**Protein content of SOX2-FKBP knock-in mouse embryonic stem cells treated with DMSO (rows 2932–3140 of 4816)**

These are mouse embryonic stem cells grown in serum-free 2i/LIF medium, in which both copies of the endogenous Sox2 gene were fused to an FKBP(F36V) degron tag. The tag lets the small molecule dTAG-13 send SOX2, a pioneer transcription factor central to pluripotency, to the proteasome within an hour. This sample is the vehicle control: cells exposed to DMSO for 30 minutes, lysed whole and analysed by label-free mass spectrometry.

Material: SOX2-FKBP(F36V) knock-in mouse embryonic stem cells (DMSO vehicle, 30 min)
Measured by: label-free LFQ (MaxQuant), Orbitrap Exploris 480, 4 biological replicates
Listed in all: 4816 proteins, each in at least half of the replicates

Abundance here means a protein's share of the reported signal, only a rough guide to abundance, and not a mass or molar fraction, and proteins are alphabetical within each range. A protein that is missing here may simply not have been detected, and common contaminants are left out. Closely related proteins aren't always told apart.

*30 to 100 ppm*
Aco1 Cytoplasmic aconitate hydratase
Acsf2 Medium-chain acyl-CoA ligase ACSF2, mitochondrial
Acss1 Acetyl-coenzyme A synthetase 2-like, mitochondrial
Ado 2-aminoethanethiol dioxygenase
Ahdc1 Transcription factor Gibbin
Aifm2 Ferroptosis suppressor protein 1
Aim2 Interferon-inducible protein AIM2
Aldh6a1 Methylmalonate-semialdehyde/malonate-semialdehyde dehydrogenase [acylating], mitochondrial
Ampd2 AMP deaminase 2
Ankfy1 Rabankyrin-5
Apip Methylthioribulose-1-phosphate dehydratase
Arfgap2 ADP-ribosylation factor GTPase-activating protein 2
Arl14ep ARL14 effector protein
Arl8a ADP-ribosylation factor-like protein 8A
Arpc1a Actin-related protein 2/3 complex subunit 1A
Ascc3 Activating signal cointegrator 1 complex subunit 3
Atl3 Atlastin-3
Atp13a1 Endoplasmic reticulum transmembrane helix translocase
Bak1 Bcl-2 homologous antagonist/killer
Bcas3 BCAS3 microtubule associated cell migration factor
Bcl2l13 Bcl-2-like protein 13
Bdh1 D-beta-hydroxybutyrate dehydrogenase, mitochondrial
Bin2 Bridging integrator 2
Brox BRO1 domain-containing protein BROX
Bsdc1 BSD domain-containing protein 1
Bud23 18S rRNA (guanine-N(7))-methyltransferase
Cbl E3 ubiquitin-protein ligase CBL
Ccdc18 Coiled-coil domain-containing protein 18
Ccdc88c Protein Daple
Cd81 CD81 antigen
Cdc20 Cell division cycle protein 20 homolog
Cdc37l1 Hsp90 co-chaperone Cdc37-like 1
Cdc40 Pre-mRNA-processing factor 17
Cdk5rap2 CDK5 regulatory subunit-associated protein 2
Cenpa Histone H3-like centromeric protein A
Chchd6 MICOS complex subunit Mic25
Chp1 Calcineurin B homologous protein 1
Chtf18 Chromosome transmission fidelity protein 18 homolog
Cit Citron Rho-interacting kinase
Cmss1 Protein CMSS1
Coasy Bifunctional coenzyme A synthase
Coq7 NADPH-dependent 3-demethoxyubiquinone 3-hydroxylase, mitochondrial
Cpox Oxygen-dependent coproporphyrinogen-III oxidase, mitochondrial
Ctc1 CST complex subunit CTC1
Ctdspl2 CTD small phosphatase-like protein 2
Cwc25 Pre-mRNA-splicing factor CWC25 homolog
Dcp1a mRNA-decapping enzyme 1A
Dctn4 Dynactin subunit 4
Dcun1d5 DCN1-like protein 5
Dhrs1 Dehydrogenase/reductase SDR family member 1
Dnaaf5 Dynein axonemal assembly factor 5
Dnajb12 DnaJ homolog subfamily B member 12
Dnajc3 DnaJ homolog subfamily C member 3
Dock1 Dedicator of cytokinesis protein 1
Dppa3 Developmental pluripotency-associated protein 3
Dpy30 Protein dpy-30 homolog
E2f4 Transcription factor E2F4
Ecd Protein ecdysoneless homolog
Eloa Elongin-A
Ensa Alpha-endosulfine
Ergic3 Endoplasmic reticulum-Golgi intermediate compartment protein 3
Ermp1 Endoplasmic reticulum metallopeptidase 1
Exosc8 Exosome complex component RRP43
F11r Junctional adhesion molecule A
Fis1 Mitochondrial fission 1 protein
Flot1 Flotillin-1
Fnbp1 Formin-binding protein 1
Fto Alpha-ketoglutarate-dependent dioxygenase FTO
Galm Galactose mutarotase
Galt Galactose-1-phosphate uridylyltransferase
Gcc2 GRIP and coiled-coil domain-containing protein 2
Gclc Glutamate--cysteine ligase catalytic subunit
Glipr2 Golgi-associated plant pathogenesis-related protein 1
Glul Glutamine synthetase
Gmppa Mannose-1-phosphate guanylyltransferase regulatory subunit alpha
Gnpat Dihydroxyacetone phosphate acyltransferase
Gpd1l Glycerol-3-phosphate dehydrogenase 1-like protein
Gtf3c2 General transcription factor 3C polypeptide 2
Haus5 HAUS augmin-like complex subunit 5
Hbs1l HBS1-like protein
Hltf Helicase-like transcription factor
Hpcal1 Hippocalcin-like protein 1
Hspa1a/Hspa1b Heat shock 70 kDa protein 1A
Itpk1 Inositol-tetrakisphosphate 1-kinase
Kdm5b Lysine-specific demethylase 5B
Klf5 Krueppel-like factor 5
Klhdc4 Kelch domain-containing protein 4
Klhl22 Kelch-like protein 22
Ldlr Low-density lipoprotein receptor
Lgals3 Galectin-3
Llgl1 Lethal(2) giant larvae protein homolog 1
Lmf2 Lipase maturation factor 2
Lmtk2 Serine/threonine-protein kinase LMTK2
Lnpep Leucyl-cystinyl aminopeptidase
Ltn1 E3 ubiquitin-protein ligase listerin
Maip1 m-AAA protease-interacting protein 1, mitochondrial
Map2k4 Dual specificity mitogen-activated protein kinase kinase 4
Map7 Ensconsin
Meaf6 Chromatin modification-related protein MEAF6
Med20 Mediator of RNA polymerase II transcription subunit 20
Melk Maternal embryonic leucine zipper kinase
Mettl3 N(6)-adenosine-methyltransferase catalytic subunit METTL3
Mia3 Transport and Golgi organization protein 1 homolog
Mocs1 Molybdenum cofactor biosynthesis protein 1
Mprip Myosin phosphatase Rho-interacting protein
Mrpl1 Large ribosomal subunit protein uL1m
Mrpl11 Large ribosomal subunit protein uL11m
Mrpl19 Large ribosomal subunit protein bL19m
Mrpl37 Large ribosomal subunit protein mL37
Mrpl44 Large ribosomal subunit protein mL44
Mrpl47 Large ribosomal subunit protein uL29m
Mrpl58 Large ribosomal subunit protein mL62
Mrps10 Small ribosomal subunit protein uS10m
Mrps27 Small ribosomal subunit protein mS27
Mtmr12 Myotubularin-related protein 12
Mtpap Poly(A) RNA polymerase, mitochondrial
Mtr Methionine synthase
Myo18a Unconventional myosin-XVIIIa
Myo9b Unconventional myosin-IXb
Naa20 N-alpha-acetyltransferase 20
Nelfe Negative elongation factor E
Nepro Nucleolus and neural progenitor protein
Nnt NAD(P) transhydrogenase, mitochondrial
Nsmce2 E3 SUMO-protein ligase NSE2
Orc4 Origin recognition complex subunit 4
Osbpl9 Oxysterol-binding protein-related protein 9
Paox Peroxisomal N(1)-acetyl-spermine/spermidine oxidase
Patl1 Protein PAT1 homolog 1
Pcbp4 Poly(rC)-binding protein 4
Pcgf6 Polycomb group RING finger protein 6
Pcyt2 Ethanolamine-phosphate cytidylyltransferase
Pdcd4 Programmed cell death protein 4
Pdcl Phosducin-like protein
Pecr Peroxisomal trans-2-enoyl-CoA reductase
Pex5 Peroxisomal targeting signal 1 receptor
Phf6 PHD finger protein 6
Phpt1 14 kDa phosphohistidine phosphatase
Phyh Phytanoyl-CoA dioxygenase, peroxisomal
Pih1d1 PIH1 domain-containing protein 1
Pkn2 Serine/threonine-protein kinase N2
Plekhf1 Pleckstrin homology domain-containing family F member 1
Plod3 Multifunctional procollagen lysine hydroxylase and glycosyltransferase LH3
Pot1 Protection of telomeres protein 1
Ppil2 RING-type E3 ubiquitin-protein ligase PPIL2
Ppil3 Peptidyl-prolyl cis-trans isomerase-like 3
Ppp4r1 Serine/threonine-protein phosphatase 4 regulatory subunit 1
Prmt3 Protein arginine N-methyltransferase 3
Ptcd3 Small ribosomal subunit protein mS39
Ptpn11 Tyrosine-protein phosphatase non-receptor type 11
Rabep2 Rab GTPase-binding effector protein 2
Ramac RNA guanine-N7 methyltransferase activating subunit
Rars2 Probable arginine--tRNA ligase, mitochondrial
Rbis Ribosomal biogenesis factor
Rbm38/Rbm24 RNA-binding protein 38
Rell1 RELT-like protein 1
Rhot2 Mitochondrial Rho GTPase 2
Rhpn2 Rhophilin-2
Ric8a Chaperone Ric-8A
Rnf7 RING-box protein 2
Rock2 Rho-associated protein kinase 2
Sephs1 Selenide, water dikinase 1
Setdb1 Histone-lysine N-methyltransferase SETDB1
Sh3bp1 SH3 domain-binding protein 1
Slc1a5 Neutral amino acid transporter B(0)
Slc27a3 Long-chain fatty acid transport protein 3
Slc6a6 Sodium- and chloride-dependent taurine transporter
Slu7 Pre-mRNA-splicing factor SLU7
Smyd2 N-lysine methyltransferase SMYD2
Sntb2 Beta-2-syntrophin
Spats2 Spermatogenesis-associated serine-rich protein 2
Stx5 Syntaxin-5
Supv3l1 ATP-dependent RNA helicase SUPV3L1, mitochondrial
Sypl1 Synaptophysin-like protein 1
Taf5 Transcription initiation factor TFIID subunit 5
Tcf3 Transcription factor E2-alpha
Tcl1a T-cell leukemia/lymphoma protein 1A
Thoc3 THO complex subunit 3
Tinf2 TERF1-interacting nuclear factor 2
Tlk2 Serine/threonine-protein kinase tousled-like 2
Tm9sf3 Transmembrane 9 superfamily member 3
Toe1 Target of EGR1 protein 1
Trappc11 Trafficking protein particle complex subunit 11
Trmt10c tRNA methyltransferase 10 homolog C
Trmt2a tRNA (uracil-5-)-methyltransferase homolog A
Trub1 Pseudouridylate synthase TRUB1
Tsr2 Pre-rRNA-processing protein TSR2 homolog
Ttc5 Tetratricopeptide repeat protein 5
Tuba3a Tubulin alpha-3 chain
Tulp3 Tubby-related protein 3
Uba5 Ubiquitin-like modifier-activating enzyme 5
Ung Uracil-DNA glycosylase
Usp24 Ubiquitin carboxyl-terminal hydrolase 24
Usp36 Ubiquitin carboxyl-terminal hydrolase 36
Utp25 U3 small nucleolar RNA-associated protein 25 homolog
Vac14 Protein VAC14 homolog
Vamp3 Vesicle-associated membrane protein 3
Vps13a Intermembrane lipid transfer protein VPS13A
Vps26b Vacuolar protein sorting-associated protein 26B
Vps4a Vacuolar protein sorting-associated protein 4A
Vwa5a von Willebrand factor A domain-containing protein 5A
Wbp4 WW domain-binding protein 4
Wdr7 WD repeat-containing protein 7
Wwp2 NEDD4-like E3 ubiquitin-protein ligase WWP2
Yipf5 Protein YIPF5
Zc2hc1a Zinc finger C2HC domain-containing protein 1A
Zfp292 Zinc finger protein 292
Zmym2 Zinc finger MYM-type protein 2
Znf512 Zinc finger protein 512
Znf598 E3 ubiquitin-protein ligase ZNF598